== Pld1, Phospholipase D1, Rattus norvegicus [P70496] ==

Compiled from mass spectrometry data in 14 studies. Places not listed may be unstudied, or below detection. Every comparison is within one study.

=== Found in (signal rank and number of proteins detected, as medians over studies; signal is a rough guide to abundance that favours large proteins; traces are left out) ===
- NR8383 cells — rank 2400 of 6000 (1 study)
- lateral septum — rank 2200 of 3800 (1 study)
- spinal cord — rank 2800 of 6200 (3 studies, 2200 to 3500)
- oligodendrocyte precursor cells — rank 2300 of 3400 (1 study)
- bone marrow mesenchymal stromal cells — rank 3400 of 7300 (1 study)
- cerebellar white matter — rank 3000 of 4900 (1 study)
- glomerulus — rank 4100 of 6200 (1 study)
- frontal cortex — rank 4400 of 6700 (1 study)
- heart — rank 4500 of 6700 (1 study)

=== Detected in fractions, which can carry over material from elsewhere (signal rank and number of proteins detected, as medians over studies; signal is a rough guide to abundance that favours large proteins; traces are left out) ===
- L6 myoblasts, membranes — rank 550 of 6200 (1 study)

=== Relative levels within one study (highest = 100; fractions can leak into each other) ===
- microvascular fragment spheroids 100, tumor cell spheroids 85, angiotumoroids 50

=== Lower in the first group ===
- angiotumoroid (tumor cells plus microvascular fragments) vs tumor cell spheroid — angiotumoroids of primary rat breast tumor cells co-cultured with adipose-derived microvascular fragments in low-attachment culture vs spheroids of primary rat breast tumor cells grown in low-attachment culture — 1.7-fold (n=4)
- angiotumoroid (tumor cells plus microvascular fragments) vs microvascular fragment spheroid — angiotumoroids of primary rat breast tumor cells co-cultured with adipose-derived microvascular fragments in low-attachment culture vs spheroids of rat adipose-derived microvascular fragments grown in low-attachment culture — 1.9-fold (n=4)
- 3 days of differentiation vs undifferentiated myoblasts — membrane-enriched fraction of rat L6 myoblast cell line differentiated into myotubes — 1.8-fold (n=3)
- 7-day myotubes vs undifferentiated myoblasts — membrane-enriched fraction of rat L6 myoblast cell line differentiated into myotubes — 2-fold (n=3)

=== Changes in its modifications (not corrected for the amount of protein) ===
- Y420 phosphorylation (P70496): tacrolimus vs DMSO/PEG vehicle — kidney of Wistar rats — 2-fold lower (n=5)